Polar metabolites in hepatic portal vein serum of healthy chow-fed cynomolgus macaques (positive-ion targeted LC-MS/MS) (1 to 100 of 201)

Blood was drawn from the hepatic portal vein, which carries blood from the gut and spleen to the liver, in aged male cynomolgus macaques kept on chow and free of diabetes. Serum was extracted with methanol, and water-soluble metabolites were measured by targeted multiple-reaction-monitoring LC-MS/MS in positive ion mode.

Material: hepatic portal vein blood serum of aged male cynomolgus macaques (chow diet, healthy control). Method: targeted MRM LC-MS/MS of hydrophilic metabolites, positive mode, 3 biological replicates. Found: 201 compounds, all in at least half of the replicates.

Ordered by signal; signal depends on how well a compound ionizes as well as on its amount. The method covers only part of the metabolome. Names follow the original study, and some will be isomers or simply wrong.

• LPC 18:0
• LPC 18:2
• LPC 18:1
• LPC 16:0
• Phenylalanine
• PC O-16:0/2:0
• PC O-16:0/1:0
• LPE 18:2
• LPC 20:4
• LPC 20:3
• Proline
• Glycocholic acid
• CAR 15:0
• Valine
• LPC 18:3
• LPC 20:2
• Betaine
• Urea
• Tyrosine
• LPC 16:1
• LPC 22:6
• Pantetheine
• LPE 18:1
• Lysine
• LPC 20:5
• CAR 2:0
• LPC 17:0
• CAR 4:0
• LPC 15:0
• Glycylphenylalanine
• Histidine
• LPC 14:0
• LPC 22:5
• 1-Methylhistidine
• 7-Methyluric acid
• Glutamic acid
• Indole-3-acetic acid
• LPC 22:4
• 6-Methylnicotinamide
• Nicotinamide
• beta-Alanine or Alanine
• Methionine
• Aspartic acid or Iminodiacetic acid
• 2-Methylbutyrylcarnitine
• Carnitine
• LPC 20:1
• Catechol
• Maleic acid
• Norleucine
• Barbituric acid
• 2'-Hydroxy-5'-methylacetophenone
• N-Acetylalanine
• 2-Hydroxycinnamic acid or p-Coumaric acid
• Triethyl phosphate
• S-Methylcysteine
• Taurocholic acid
• 4-Guanidinobutyric acid
• PC 12:0_12:0
• Aminoisobutyric acid or N-Methylalanine or Dimethylglycine
• PAF C-18
• Adenosine
• trans-4-Hydroxyproline
• N1-Methyl-4-pyridone-3-carboxamide
• Isonicotinic acid
• Cortisol
• Ethyl dodecanoate
• Phosphocholine
• Dimethyl fumarate
• Indole
• CAR 5:0
• Creatinine
• 2-Aminooctanoic acid
• Tryptophan
• Purine
• Gly-Leu
• Uracil
• Methyl dihydrojasmonate
• Homoserine
• Phe-Pro
• Indole-3-carboxaldehyde
• Eicosahexaenoic acid
• Trimethylamine N-oxide or 1-Aminopropan-2-ol
• 5'-Methylthioadenosine
• MG 16:1
• 2-Pentyl-3-phenyl-2-propenal
• Ornithine
• 5-Oxoproline
• N-Acetyllysine or N6-Acetyllysine
• Stachydrine
• Pyrrolidine
• Punicic acid
• 5-Aminolevulinic acid
• Phe-Phe
• Pipecolic acid
• Glycine
• Cyclohexylamine
• Adenine
• Benzoic acid
• Creosol
• 3-Methylhistidine

Lysophosphatidylcholines dominate the top of the list, especially LPC 18:0, 18:2, 18:1 and 16:0, followed by phenylalanine and ether-linked PAF-like phosphocholines. Glycocholic acid ranks high, as expected for blood that drains the intestine. Peak areas reflect ionization efficiency as well as amount, so ranks across different compounds are approximate.